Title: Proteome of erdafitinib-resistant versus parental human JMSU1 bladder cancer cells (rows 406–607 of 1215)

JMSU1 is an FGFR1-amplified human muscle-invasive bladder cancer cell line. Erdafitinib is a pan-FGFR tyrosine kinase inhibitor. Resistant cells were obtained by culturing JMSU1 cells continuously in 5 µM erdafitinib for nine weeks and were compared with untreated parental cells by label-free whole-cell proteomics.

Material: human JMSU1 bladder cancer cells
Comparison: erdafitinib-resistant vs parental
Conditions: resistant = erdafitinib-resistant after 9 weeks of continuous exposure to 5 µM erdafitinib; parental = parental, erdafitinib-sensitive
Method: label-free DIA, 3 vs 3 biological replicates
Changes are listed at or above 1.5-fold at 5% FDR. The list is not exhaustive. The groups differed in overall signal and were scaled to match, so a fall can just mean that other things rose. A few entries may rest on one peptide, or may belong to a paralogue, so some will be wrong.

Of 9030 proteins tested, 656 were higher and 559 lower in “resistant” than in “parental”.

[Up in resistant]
{"Gene name": "PHLDA2", "Protein": "Pleckstrin homology-like domain family A member 2", "Fold change": "2.2×", "Same direction in": "3/3"}
{"Gene name": "PLAUR", "Protein": "Urokinase plasminogen activator surface receptor", "Fold change": "2.2×", "Same direction in": "3/3"}
{"Gene name": "PLAU", "Protein": "Urokinase-type plasminogen activator", "Fold change": "2.2×", "Same direction in": "3/3"}
{"Gene name": "TAGLN", "Protein": "Transgelin", "Fold change": "2.2×", "Same direction in": "3/3"}
{"Gene name": "STK39", "Protein": "STE20/SPS1-related proline-alanine-rich protein kinase", "Fold change": "2.2×", "Same direction in": "3/3"}
{"Gene name": "MAFK", "Protein": "Transcription factor MafK", "Fold change": "2.2×", "Same direction in": "3/3"}
{"Gene name": "HMGXB3", "Protein": "HMG domain-containing protein 3", "Fold change": "2.2×", "Same direction in": "3/3"}
{"Gene name": "OCIAD2", "Protein": "OCIA domain-containing protein 2", "Fold change": "2.2×", "Same direction in": "3/3"}
{"Gene name": "CYSTM1", "Protein": "Cysteine-rich and transmembrane domain-containing protein 1", "Fold change": "2.2×", "Same direction in": "3/3"}
{"Gene name": "HLA-DMB", "Protein": "HLA class II histocompatibility antigen, DM beta chain", "Fold change": "2.2×", "Same direction in": "3/3"}
{"Gene name": "ANKRD50", "Protein": "Ankyrin repeat domain-containing protein 50", "Fold change": "2.2×", "Same direction in": "3/3"}
{"Gene name": "SHB", "Protein": "SH2 domain-containing adapter protein B", "Fold change": "2.2×", "Same direction in": "3/3"}
{"Gene name": "MT1L", "Protein": "Metallothionein-1L", "Fold change": "2.2×", "Same direction in": "3/3"}
{"Gene name": "OAS1", "Protein": "2'-5'-oligoadenylate synthase 1", "Fold change": "2.2×", "Same direction in": "3/3"}
{"Gene name": "GBA2", "Protein": "Non-lysosomal glucosylceramidase", "Fold change": "2.2×", "Same direction in": "3/3"}
{"Gene name": "RNF7", "Protein": "RING-box protein 2", "Fold change": "2.2×", "Same direction in": "3/3"}
{"Gene name": "MBP", "Protein": "Myelin basic protein", "Fold change": "2.2×", "Same direction in": "3/3"}
{"Gene name": "TIMP1", "Protein": "Metalloproteinase inhibitor 1", "Fold change": "2.2×", "Same direction in": "3/3"}
{"Gene name": "OTUD5", "Protein": "OTU domain-containing protein 5", "Fold change": "2.2×", "Same direction in": "3/3"}
{"Gene name": "CARMIL2", "Protein": "Capping protein, Arp2/3 and myosin-I linker protein 2", "Fold change": "2.2×", "Same direction in": "3/3"}
{"Gene name": "SMIM26", "Protein": "Small integral membrane protein 26", "Fold change": "2.2×", "Same direction in": "3/3"}
{"Gene name": "CD274", "Protein": "Programmed cell death 1 ligand 1", "Fold change": "2.2×", "Same direction in": "3/3"}
{"Gene name": "DESI1", "Protein": "Desumoylating isopeptidase 1", "Fold change": "2.2×", "Same direction in": "3/3"}
{"Gene name": "ACTN3", "Protein": "Alpha-actinin-3", "Fold change": "2.2×", "Same direction in": "3/3"}
{"Gene name": "NT5E", "Protein": "5'-nucleotidase", "Fold change": "2.2×", "Same direction in": "3/3"}
{"Gene name": "MAL2", "Protein": "Protein MAL2", "Fold change": "2.2×", "Same direction in": "3/3"}
{"Gene name": "SYNE3", "Protein": "Nesprin-3", "Fold change": "2.1×", "Same direction in": "3/3"}
{"Gene name": "ZNF593", "Protein": "Zinc finger protein 593", "Fold change": "2.1×", "Same direction in": "3/3"}
{"Gene name": "HIF1A", "Protein": "Hypoxia-inducible factor 1-alpha", "Fold change": "2.1×", "Same direction in": "3/3"}
{"Gene name": "DPCD", "Protein": "Protein DPCD", "Fold change": "2.1×", "Same direction in": "3/3"}
{"Gene name": "NTNG1", "Protein": "Netrin-G1", "Fold change": "2.1×", "Same direction in": "3/3"}
{"Gene name": "CLMN", "Protein": "Calmin", "Fold change": "2.1×", "Same direction in": "3/3"}
{"Gene name": "SHQ1", "Protein": "Protein SHQ1 homolog", "Fold change": "2.1×", "Same direction in": "3/3"}
{"Gene name": "TCAF2", "Protein": "TRPM8 channel-associated factor 2", "Fold change": "2.1×", "Same direction in": "3/3"}
{"Gene name": "AMD1", "Protein": "S-adenosylmethionine decarboxylase proenzyme", "Fold change": "2.1×", "Same direction in": "3/3"}
{"Gene name": "ITGA6", "Protein": "Integrin alpha-6", "Fold change": "2.1×", "Same direction in": "3/3"}
{"Gene name": "SH3GL3", "Protein": "Endophilin-A3", "Fold change": "2.1×", "Same direction in": "3/3"}
{"Gene name": "TSPYL4", "Protein": "Testis-specific Y-encoded-like protein 4", "Fold change": "2.1×", "Same direction in": "3/3"}
{"Gene name": "HSPB1", "Protein": "Heat shock protein beta-1", "Fold change": "2.1×", "Same direction in": "3/3"}
{"Gene name": "TSTD1", "Protein": "Thiosulfate:glutathione sulfurtransferase", "Fold change": "2.1×", "Same direction in": "3/3"}
{"Gene name": "ARFGEF3", "Protein": "Brefeldin A-inhibited guanine nucleotide-exchange protein 3", "Fold change": "2.1×", "Same direction in": "3/3"}
{"Gene name": "CAV2", "Protein": "Caveolin-2", "Fold change": "2.1×", "Same direction in": "3/3"}
{"Gene name": "COX7A2L", "Protein": "Cytochrome c oxidase subunit 7A2-like, mitochondrial", "Fold change": "2.1×", "Same direction in": "3/3"}
{"Gene name": "TYMP", "Protein": "Thymidine phosphorylase", "Fold change": "2.1×", "Same direction in": "3/3"}
{"Gene name": "RND3", "Protein": "Rho-related GTP-binding protein RhoE", "Fold change": "2.1×", "Same direction in": "3/3"}
{"Gene name": "SLC9A7", "Protein": "Sodium/hydrogen exchanger 7", "Fold change": "2.1×", "Same direction in": "3/3"}
{"Gene name": "SYT1", "Protein": "Synaptotagmin-1", "Fold change": "2.1×", "Same direction in": "3/3"}
{"Gene name": "DUSP1", "Protein": "Dual specificity protein phosphatase 1", "Fold change": "2.1×", "Same direction in": "3/3"}
{"Gene name": "PPP2R5B", "Protein": "Serine/threonine-protein phosphatase 2A 56 kDa regulatory subunit beta isoform", "Fold change": "2.1×", "Same direction in": "3/3"}
{"Gene name": "RGPD4", "Protein": "RanBP2-like and GRIP domain-containing protein 4", "Fold change": "2.1×", "Same direction in": "3/3"}
{"Gene name": "ZC3H12A", "Protein": "Endoribonuclease ZC3H12A", "Fold change": "2.1×", "Same direction in": "3/3"}
{"Gene name": "MSRA", "Protein": "Mitochondrial peptide methionine sulfoxide reductase", "Fold change": "2.1×", "Same direction in": "3/3"}
{"Gene name": "GFOD1", "Protein": "Glucose-fructose oxidoreductase domain-containing protein 1", "Fold change": "2.1×", "Same direction in": "3/3"}
{"Gene name": "RELCH", "Protein": "RAB11-binding protein RELCH", "Fold change": "2.1×", "Same direction in": "3/3"}
{"Gene name": "GLDC", "Protein": "Glycine dehydrogenase (decarboxylating), mitochondrial", "Fold change": "2.1×", "Same direction in": "3/3"}
{"Gene name": "GABPB1", "Protein": "GA-binding protein subunit beta-1", "Fold change": "2.1×", "Same direction in": "3/3"}
{"Gene name": "JUNB", "Protein": "Transcription factor JunB", "Fold change": "2.1×", "Same direction in": "3/3"}
{"Gene name": "NAMPT", "Protein": "Nicotinamide phosphoribosyltransferase", "Fold change": "2.1×", "Same direction in": "3/3"}
{"Gene name": "ST3GAL4", "Protein": "CMP-N-acetylneuraminate-beta-galactosamide-alpha-2,3-sialyltransferase 4", "Fold change": "2.1×", "Same direction in": "3/3"}
{"Gene name": "CRABP2", "Protein": "Cellular retinoic acid-binding protein 2", "Fold change": "2×", "Same direction in": "3/3"}
{"Gene name": "PHLDA1", "Protein": "Pleckstrin homology-like domain family A member 1", "Fold change": "2×", "Same direction in": "3/3"}
{"Gene name": "DTNA", "Protein": "Dystrobrevin alpha", "Fold change": "2×", "Same direction in": "3/3"}
{"Gene name": "PLOD3", "Protein": "Multifunctional procollagen lysine hydroxylase and glycosyltransferase LH3", "Fold change": "2×", "Same direction in": "3/3"}
{"Gene name": "MACO1", "Protein": "Macoilin", "Fold change": "2×", "Same direction in": "3/3"}
{"Gene name": "HOXB8", "Protein": "Homeobox protein Hox-B8", "Fold change": "2×", "Same direction in": "3/3"}
{"Gene name": "TSPYL1", "Protein": "Testis-specific Y-encoded-like protein 1", "Fold change": "2×", "Same direction in": "3/3"}
{"Gene name": "KIAA1217", "Protein": "Sickle tail protein homolog", "Fold change": "2×", "Same direction in": "3/3"}
{"Gene name": "ATP13A3", "Protein": "Polyamine-transporting ATPase 13A3", "Fold change": "2×", "Same direction in": "3/3"}
{"Gene name": "RRAD", "Protein": "GTP-binding protein RAD", "Fold change": "2×", "Same direction in": "3/3"}
{"Gene name": "CBX6", "Protein": "Chromobox protein homolog 6", "Fold change": "2×", "Same direction in": "3/3"}
{"Gene name": "RPGRIP1L", "Protein": "Protein fantom", "Fold change": "2×", "Same direction in": "3/3"}
{"Gene name": "IL17RB", "Protein": "Interleukin-17 receptor B", "Fold change": "2×", "Same direction in": "3/3"}
{"Gene name": "DCAF5", "Protein": "DDB1- and CUL4-associated factor 5", "Fold change": "2×", "Same direction in": "3/3"}
{"Gene name": "BDH1", "Protein": "D-beta-hydroxybutyrate dehydrogenase, mitochondrial", "Fold change": "2×", "Same direction in": "3/3"}
{"Gene name": "CASP4", "Protein": "Caspase-4", "Fold change": "2×", "Same direction in": "3/3"}
{"Gene name": "SRXN1", "Protein": "Sulfiredoxin-1", "Fold change": "2×", "Same direction in": "3/3"}
{"Gene name": "NABP1", "Protein": "SOSS complex subunit B2", "Fold change": "2×", "Same direction in": "3/3"}
{"Gene name": "ARG2", "Protein": "Arginase-2, mitochondrial", "Fold change": "2×", "Same direction in": "3/3"}
{"Gene name": "CRIP2", "Protein": "Cysteine-rich protein 2", "Fold change": "2×", "Same direction in": "3/3"}
{"Gene name": "NAB2", "Protein": "NGFI-A-binding protein 2", "Fold change": "2×", "Same direction in": "3/3"}
{"Gene name": "GBP1", "Protein": "Guanylate-binding protein 1", "Fold change": "2×", "Same direction in": "3/3"}
{"Gene name": "CAPRIN2", "Protein": "Caprin-2", "Fold change": "2×", "Same direction in": "3/3"}
{"Gene name": "TXNL1", "Protein": "Thioredoxin-like protein 1", "Fold change": "2×", "Same direction in": "3/3"}
{"Gene name": "PPP1R16A", "Protein": "Protein phosphatase 1 regulatory subunit 16A", "Fold change": "2×", "Same direction in": "3/3"}
{"Gene name": "SDHAF3", "Protein": "Succinate dehydrogenase assembly factor 3, mitochondrial", "Fold change": "2×", "Same direction in": "3/3"}
{"Gene name": "PSTK", "Protein": "L-seryl-tRNA(Sec) kinase", "Fold change": "2×", "Same direction in": "3/3"}
{"Gene name": "BCL2L1", "Protein": "Bcl-2-like protein 1", "Fold change": "2×", "Same direction in": "3/3"}
{"Gene name": "DDX11", "Protein": "ATP-dependent DNA helicase DDX11", "Fold change": "2×", "Same direction in": "3/3"}
{"Gene name": "PTPN12", "Protein": "Tyrosine-protein phosphatase non-receptor type 12", "Fold change": "2×", "Same direction in": "3/3"}
{"Gene name": "GLRX", "Protein": "Glutaredoxin-1", "Fold change": "2×", "Same direction in": "3/3"}
{"Gene name": "ITPR1", "Protein": "Inositol 1,4,5-trisphosphate-gated calcium channel ITPR1", "Fold change": "2×", "Same direction in": "3/3"}
{"Gene name": "AP4M1", "Protein": "AP-4 complex subunit mu-1", "Fold change": "2×", "Same direction in": "3/3"}
{"Gene name": "IPPK", "Protein": "Inositol-pentakisphosphate 2-kinase", "Fold change": "2×", "Same direction in": "3/3"}
{"Gene name": "PPIF", "Protein": "Peptidyl-prolyl cis-trans isomerase F, mitochondrial", "Fold change": "2×", "Same direction in": "3/3"}
{"Gene name": "WDFY2", "Protein": "WD repeat and FYVE domain-containing protein 2", "Fold change": "2×", "Same direction in": "3/3"}
{"Gene name": "ZNF654", "Protein": "Zinc finger protein 654", "Fold change": "2×", "Same direction in": "3/3"}
{"Gene name": "ABCB1", "Protein": "ATP-dependent translocase ABCB1", "Fold change": "2×", "Same direction in": "3/3"}
{"Gene name": "TOR4A", "Protein": "Torsin-4A", "Fold change": "2×", "Same direction in": "3/3"}
{"Gene name": "CD276", "Protein": "CD276 antigen", "Fold change": "1.9×", "Same direction in": "3/3"}
{"Gene name": "FAM110A", "Protein": "Protein FAM110A", "Fold change": "1.9×", "Same direction in": "3/3"}
{"Gene name": "KHDRBS3", "Protein": "KH domain-containing, RNA-binding, signal transduction-associated protein 3", "Fold change": "1.9×", "Same direction in": "3/3"}

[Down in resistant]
{"Gene": "OTUD1", "Name": "OTU domain-containing protein 1", "Fold change": "2.1×", "Same direction in": "3/3"}
{"Gene": "MUTYH", "Name": "Adenine DNA glycosylase", "Fold change": "2.1×", "Same direction in": "3/3"}
{"Gene": "NOL4L", "Name": "Nucleolar protein 4-like", "Fold change": "2.1×", "Same direction in": "3/3"}
{"Gene": "MEIOC", "Name": "Meiosis-specific coiled-coil domain-containing protein MEIOC", "Fold change": "2.1×", "Same direction in": "3/3"}
{"Gene": "IPO9", "Name": "Importin-9", "Fold change": "2.1×", "Same direction in": "3/3"}
{"Gene": "CD81", "Name": "CD81 antigen", "Fold change": "2.1×", "Same direction in": "3/3"}
{"Gene": "SULT1A3/SULT1A4", "Name": "Sulfotransferase 1A3", "Fold change": "2.1×", "Same direction in": "3/3"}
{"Gene": "GPX7", "Name": "Glutathione peroxidase 7", "Fold change": "2.1×", "Same direction in": "3/3"}
{"Gene": "ACTC1/ACTA1", "Name": "Actin, alpha cardiac muscle 1", "Fold change": "2.1×", "Same direction in": "3/3"}
{"Gene": "PALLD", "Name": "Palladin", "Fold change": "2.1×", "Same direction in": "3/3"}
{"Gene": "MYLK", "Name": "Myosin light chain kinase, smooth muscle", "Fold change": "2.1×", "Same direction in": "3/3"}
{"Gene": "FBN1", "Name": "Fibrillin-1", "Fold change": "2.1×", "Same direction in": "3/3"}
{"Gene": "MPP7", "Name": "MAGUK p55 subfamily member 7", "Fold change": "2.1×", "Same direction in": "3/3"}
{"Gene": "S100A6", "Name": "Protein S100-A6", "Fold change": "2.1×", "Same direction in": "2/2"}
{"Gene": "P2RX4", "Name": "P2X purinoceptor 4", "Fold change": "2.1×", "Same direction in": "3/3"}
{"Gene": "PLCD3", "Name": "1-phosphatidylinositol 4,5-bisphosphate phosphodiesterase delta-3", "Fold change": "2×", "Same direction in": "3/3"}
{"Gene": "ABI2", "Name": "Abl interactor 2", "Fold change": "2×", "Same direction in": "3/3"}
{"Gene": "COQ2", "Name": "4-hydroxybenzoate polyprenyltransferase, mitochondrial", "Fold change": "2×", "Same direction in": "3/3"}
{"Gene": "SPINT1", "Name": "Kunitz-type protease inhibitor 1", "Fold change": "2×", "Same direction in": "3/3"}
{"Gene": "ADD3", "Name": "Gamma-adducin", "Fold change": "2×", "Same direction in": "3/3"}
{"Gene": "SLC39A11", "Name": "Zinc transporter ZIP11", "Fold change": "2×", "Same direction in": "3/3"}
{"Gene": "CSPG4", "Name": "Chondroitin sulfate proteoglycan 4", "Fold change": "2×", "Same direction in": "3/3"}
{"Gene": "EPHA4", "Name": "Ephrin type-A receptor 4", "Fold change": "2×", "Same direction in": "3/3"}
{"Gene": "TJP3", "Name": "Tight junction protein ZO-3", "Fold change": "2×", "Same direction in": "3/3"}
{"Gene": "TNFRSF1A", "Name": "Tumor necrosis factor receptor superfamily member 1A", "Fold change": "2×", "Same direction in": "3/3"}
{"Gene": "GIPC2", "Name": "PDZ domain-containing protein GIPC2", "Fold change": "2×", "Same direction in": "3/3"}
{"Gene": "IKZF3", "Name": "Zinc finger protein Aiolos", "Fold change": "2×", "Same direction in": "2/2"}
{"Gene": "PTK7", "Name": "Inactive tyrosine-protein kinase 7", "Fold change": "2×", "Same direction in": "3/3"}
{"Gene": "DCLK2", "Name": "Serine/threonine-protein kinase DCLK2", "Fold change": "2×", "Same direction in": "3/3"}
{"Gene": "RNF135", "Name": "E3 ubiquitin-protein ligase RNF135", "Fold change": "2×", "Same direction in": "2/2"}
{"Gene": "ALDH3B1", "Name": "Aldehyde dehydrogenase family 3 member B1", "Fold change": "2×", "Same direction in": "3/3"}
{"Gene": "OGFOD3", "Name": "2-oxoglutarate and iron-dependent oxygenase domain-containing protein 3", "Fold change": "2×", "Same direction in": "3/3"}
{"Gene": "SLC25A35", "Name": "Solute carrier family 25 member 35", "Fold change": "2×", "Same direction in": "3/3"}
{"Gene": "HENMT1", "Name": "Small RNA 2'-O-methyltransferase", "Fold change": "2×", "Same direction in": "3/3"}
{"Gene": "MRPL52", "Name": "Large ribosomal subunit protein mL52", "Fold change": "2×", "Same direction in": "3/3"}
{"Gene": "SLC1A3", "Name": "Excitatory amino acid transporter 1", "Fold change": "2×", "Same direction in": "3/3"}
{"Gene": "BCL3", "Name": "B-cell lymphoma 3 protein", "Fold change": "2×", "Same direction in": "3/3"}
{"Gene": "CAPZA1", "Name": "F-actin-capping protein subunit alpha-1", "Fold change": "2×", "Same direction in": "3/3"}
{"Gene": "POU3F2", "Name": "POU domain, class 3, transcription factor 2", "Fold change": "2×", "Same direction in": "3/3"}
{"Gene": "TFAP2A", "Name": "Transcription factor AP-2-alpha", "Fold change": "2×", "Same direction in": "3/3"}
{"Gene": "SMYD3", "Name": "Histone-lysine N-methyltransferase SMYD3", "Fold change": "2×", "Same direction in": "3/3"}
{"Gene": "CTHRC1", "Name": "Collagen triple helix repeat-containing protein 1", "Fold change": "2×", "Same direction in": "3/3"}
{"Gene": "RHOB", "Name": "Rho-related GTP-binding protein RhoB", "Fold change": "2×", "Same direction in": "3/3"}
{"Gene": "CD46", "Name": "Membrane cofactor protein", "Fold change": "2×", "Same direction in": "3/3"}
{"Gene": "FADS3", "Name": "Fatty acid desaturase 3", "Fold change": "2×", "Same direction in": "3/3"}
{"Gene": "RNPEP", "Name": "Aminopeptidase B", "Fold change": "2×", "Same direction in": "3/3"}
{"Gene": "RCCD1", "Name": "RCC1 domain-containing protein 1", "Fold change": "2×", "Same direction in": "3/3"}
{"Gene": "PTPN2", "Name": "Tyrosine-protein phosphatase non-receptor type 2", "Fold change": "2×", "Same direction in": "3/3"}
{"Gene": "NETO2", "Name": "Neuropilin and tolloid-like protein 2", "Fold change": "2×", "Same direction in": "3/3"}
{"Gene": "GCHFR", "Name": "GTP cyclohydrolase 1 feedback regulatory protein", "Fold change": "2×", "Same direction in": "3/3"}
{"Gene": "TEDC2", "Name": "Tubulin epsilon and delta complex protein 2", "Fold change": "2×", "Same direction in": "3/3"}
{"Gene": "GTF2IRD1", "Name": "General transcription factor II-I repeat domain-containing protein 1", "Fold change": "1.9×", "Same direction in": "3/3"}
{"Gene": "TSEN15", "Name": "tRNA-splicing endonuclease subunit Sen15", "Fold change": "1.9×", "Same direction in": "3/3"}
{"Gene": "WBP1L", "Name": "WW domain binding protein 1-like", "Fold change": "1.9×", "Same direction in": "3/3"}
{"Gene": "DNMT3A", "Name": "DNA (cytosine-5)-methyltransferase 3A", "Fold change": "1.9×", "Same direction in": "3/3"}
{"Gene": "IRS1", "Name": "Insulin receptor substrate 1", "Fold change": "1.9×", "Same direction in": "3/3"}
{"Gene": "LAMB2", "Name": "Laminin subunit beta-2", "Fold change": "1.9×", "Same direction in": "3/3"}
{"Gene": "USP21", "Name": "Ubiquitin carboxyl-terminal hydrolase 21", "Fold change": "1.9×", "Same direction in": "3/3"}
{"Gene": "ZFYVE19", "Name": "Abscission/NoCut checkpoint regulator", "Fold change": "1.9×", "Same direction in": "3/3"}
{"Gene": "AS3MT", "Name": "Arsenite methyltransferase", "Fold change": "1.9×", "Same direction in": "3/3"}
{"Gene": "DHRS11", "Name": "Dehydrogenase/reductase SDR family member 11", "Fold change": "1.9×", "Same direction in": "3/3"}
{"Gene": "BCL2L11", "Name": "Bcl-2-like protein 11", "Fold change": "1.9×", "Same direction in": "3/3"}
{"Gene": "SUN2", "Name": "SUN domain-containing protein 2", "Fold change": "1.9×", "Same direction in": "3/3"}
{"Gene": "SORT1", "Name": "Sortilin", "Fold change": "1.9×", "Same direction in": "3/3"}
{"Gene": "FGFR4", "Name": "Fibroblast growth factor receptor 4", "Fold change": "1.9×", "Same direction in": "3/3"}
{"Gene": "TYK2", "Name": "Non-receptor tyrosine-protein kinase TYK2", "Fold change": "1.9×", "Same direction in": "3/3"}
{"Gene": "TLCD4", "Name": "TLC domain-containing protein 4", "Fold change": "1.9×", "Same direction in": "3/3"}
{"Gene": "CBL", "Name": "E3 ubiquitin-protein ligase CBL", "Fold change": "1.9×", "Same direction in": "3/3"}
{"Gene": "TLCD1", "Name": "TLC domain-containing protein 1", "Fold change": "1.9×", "Same direction in": "3/3"}
{"Gene": "TRAPPC6A", "Name": "Trafficking protein particle complex subunit 6A", "Fold change": "1.9×", "Same direction in": "3/3"}
{"Gene": "TYMS", "Name": "Thymidylate synthase", "Fold change": "1.9×", "Same direction in": "3/3"}
{"Gene": "OBSL1", "Name": "Obscurin-like protein 1", "Fold change": "1.9×", "Same direction in": "3/3"}
{"Gene": "ATXN10", "Name": "Ataxin-10", "Fold change": "1.9×", "Same direction in": "3/3"}
{"Gene": "SLC7A5", "Name": "Large neutral amino acids transporter small subunit 1", "Fold change": "1.9×", "Same direction in": "3/3"}
{"Gene": "PLPP3", "Name": "Phospholipid phosphatase 3", "Fold change": "1.9×", "Same direction in": "3/3"}
{"Gene": "PPME1", "Name": "Protein phosphatase methylesterase 1", "Fold change": "1.9×", "Same direction in": "3/3"}
{"Gene": "SCUBE3", "Name": "Signal peptide, CUB and EGF-like domain-containing protein 3", "Fold change": "1.9×", "Same direction in": "3/3"}
{"Gene": "TMEM209", "Name": "Transmembrane protein 209", "Fold change": "1.9×", "Same direction in": "3/3"}
{"Gene": "ASF1B", "Name": "Histone chaperone ASF1B", "Fold change": "1.9×", "Same direction in": "3/3"}
{"Gene": "CREB3L4", "Name": "Cyclic AMP-responsive element-binding protein 3-like protein 4", "Fold change": "1.9×", "Same direction in": "2/2"}
{"Gene": "ALPK1", "Name": "Alpha-protein kinase 1", "Fold change": "1.9×", "Same direction in": "3/3"}
{"Gene": "SLC26A11", "Name": "Sodium-independent sulfate anion transporter", "Fold change": "1.9×", "Same direction in": "2/2"}
{"Gene": "RNFT2", "Name": "E3 ubiquitin-protein ligase RNFT2", "Fold change": "1.9×", "Same direction in": "3/3"}
{"Gene": "LASP1", "Name": "LIM and SH3 domain protein 1", "Fold change": "1.9×", "Same direction in": "3/3"}
{"Gene": "LAMP2", "Name": "Lysosome-associated membrane glycoprotein 2", "Fold change": "1.9×", "Same direction in": "3/3"}
{"Gene": "IGFBP6", "Name": "Insulin-like growth factor-binding protein 6", "Fold change": "1.9×", "Same direction in": "3/3"}
{"Gene": "ABTB1", "Name": "Ankyrin repeat and BTB/POZ domain-containing protein 1", "Fold change": "1.9×", "Same direction in": "3/3"}
{"Gene": "LPIN1", "Name": "Phosphatidate phosphatase LPIN1", "Fold change": "1.9×", "Same direction in": "3/3"}
{"Gene": "COMMD2", "Name": "COMM domain-containing protein 2", "Fold change": "1.9×", "Same direction in": "3/3"}
{"Gene": "CNKSR3", "Name": "Connector enhancer of kinase suppressor of ras 3", "Fold change": "1.8×", "Same direction in": "3/3"}
{"Gene": "BMPR2", "Name": "Bone morphogenetic protein receptor type-2", "Fold change": "1.8×", "Same direction in": "3/3"}
{"Gene": "STMN1", "Name": "Stathmin", "Fold change": "1.8×", "Same direction in": "3/3"}
{"Gene": "PSG1", "Name": "Pregnancy-specific beta-1-glycoprotein 1", "Fold change": "1.8×", "Same direction in": "3/3"}
{"Gene": "GPC2", "Name": "Glypican-2", "Fold change": "1.8×", "Same direction in": "3/3"}
{"Gene": "PRSS23", "Name": "Serine protease 23", "Fold change": "1.8×", "Same direction in": "2/2"}
{"Gene": "MLF2", "Name": "Myeloid leukemia factor 2", "Fold change": "1.8×", "Same direction in": "3/3"}
{"Gene": "NAGLU", "Name": "Alpha-N-acetylglucosaminidase", "Fold change": "1.8×", "Same direction in": "3/3"}
{"Gene": "MTSS2", "Name": "Protein MTSS 2", "Fold change": "1.8×", "Same direction in": "3/3"}
{"Gene": "MPZL1", "Name": "Myelin protein zero-like protein 1", "Fold change": "1.8×", "Same direction in": "3/3"}
{"Gene": "R3HDM4", "Name": "R3H domain-containing protein 4", "Fold change": "1.8×", "Same direction in": "3/3"}
{"Gene": "MSL3B", "Name": "MSL complex subunit 3B", "Fold change": "1.8×", "Same direction in": "2/2"}